**ATXN7L1 Ataxin-7-like protein 1 in Homo sapiens [Q9ULK2]**

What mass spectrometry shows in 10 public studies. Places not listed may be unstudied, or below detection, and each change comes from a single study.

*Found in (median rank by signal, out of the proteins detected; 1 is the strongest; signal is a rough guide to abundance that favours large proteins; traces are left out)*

- saliva [#590 of 1000 (1 study)]
- skeletal muscle [#2400 of 5100 (1 study)]

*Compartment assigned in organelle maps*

- nucleus [NCI-H727 cells]

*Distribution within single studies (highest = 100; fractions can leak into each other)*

- HCC1569 cells 100, LCC2 cells 90, HCC1954 cells 81, SK-BR-3 cells 77, down to HCC1937 cells 54
- HCC1599 cells 100, SUM185PE cells 97, HCC2157 cells 76, MDA-MB-453 cells 70, down to MDA-MB-468 cells 50

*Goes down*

- H9 human embryonic stem cells differentiating into induced neurons by NGN2 induction; day 2 vs day 0 of neuronal differentiation: 1.4× (n=2)
- H9 human embryonic stem cells differentiating into induced neurons by NGN2 induction; day 4 vs day 0 of neuronal differentiation: 1.4× (n=2)
- H9 human embryonic stem cells differentiating into induced neurons by NGN2 induction; day 6 vs day 0 of neuronal differentiation: 1.3× (n=2)
- H9 human embryonic stem cells differentiating into induced neurons by NGN2 induction; day 10 vs day 0 of neuronal differentiation: 1.3× (n=2)
- human induced pluripotent stem cells 201B7 vs human dermal fibroblasts HDF1388 in culture; iPSC 201B7 vs parental dermal fibroblasts: 3.8× (n=3)

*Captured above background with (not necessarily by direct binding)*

- anti-IGF2BP3 or control IgG immunoprecipitates from human HCT116 cells; anti-IGF2BP3 pull-down with RNase wash vs control IgG, DMSO vehicle: quantified only in IGF2BP3 DMSO RNase (n=3)

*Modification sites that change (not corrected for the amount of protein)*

- S134 phosphorylation (Q9ULK2): human DLD-1 cells; 10% serum (10 min) vs untreated: 4.5× lower (n=4)
- S38 phosphorylation (Q9ULK2): human pancreatic ductal adenocarcinoma cells; copanlisib plus subasumstat (24 h) vs vehicle control (24 h): 1.6× higher (n=3)
- S437 and/or S438 phosphorylation (Q9ULK2): human pancreatic ductal adenocarcinoma cells; copanlisib plus subasumstat (24 h) vs vehicle control (24 h): 1.6× higher (n=3)